## Metabolite changes in human K562 cells under mild folate depletion

K562 erythroleukemia cells were grown for 48 hours in 100 nM instead of 2000 nM folic acid. Folate-carried one-carbon units are needed at two formylation steps of de novo purine synthesis and for thymidylate synthesis. Folate deficiency in humans causes megaloblastic anemia.

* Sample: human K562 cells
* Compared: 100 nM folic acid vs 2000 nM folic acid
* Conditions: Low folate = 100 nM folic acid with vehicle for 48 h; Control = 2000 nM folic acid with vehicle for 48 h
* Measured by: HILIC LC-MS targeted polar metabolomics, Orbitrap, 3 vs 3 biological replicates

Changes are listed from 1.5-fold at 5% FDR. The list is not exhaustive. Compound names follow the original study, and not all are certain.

Of 106 compounds tested, 11 were higher and 9 lower in “Low folate” than in “Control”.

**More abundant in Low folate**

| metabolite | fold | q |
| --- | --- | --- |
| Glycineamide ribonucleotide | 10-fold | 6e-08 |
| AICAR | 7.6-fold | 6e-08 |
| PRPP | 6.5-fold | 2e-06 |
| Ribose 1-phosphate | 4.1-fold | 3e-06 |
| Serine | 3.6-fold | 6e-06 |
| Histidine | 1.8-fold | 0.0002 |
| Glucose | 1.8-fold | 0.003 |
| Betaine | 1.7-fold | 0.0001 |
| Cystathionine | 1.5-fold | 0.0006 |
| Lysine | 1.5-fold | 0.0009 |

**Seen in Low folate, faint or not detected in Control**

| molecule | replicates detected |
| --- | --- |
| dUMP | 3/3 |

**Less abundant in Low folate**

| compound | fold | q |
| --- | --- | --- |
| Orotic acid | 3.3-fold | 0.0001 |
| Glycerophosphocholine | 2.1-fold | 2e-06 |
| Dihydroxyacetone phosphate | 2-fold | 0.0008 |
| Carbamoylaspartic acid | 1.9-fold | 0.0002 |
| Succinic acid | 1.8-fold | 0.0001 |
| 3-Methyl-2-oxopentanoic acid | 1.7-fold | 0.006 |
| 6-Phosphogluconic acid | 1.6-fold | 0.0002 |
| Fumaric acid | 1.6-fold | 0.0002 |
| GDP | 1.6-fold | 0.0002 |

Glycineamide ribonucleotide and AICAR are the substrates of the two folate-dependent formyltransferases in purine synthesis, and both accumulate together with PRPP. This fits a blockade at those steps. dUMP, the substrate of folate-dependent thymidylate synthase, is detected in the folate-depleted cells but not in the controls.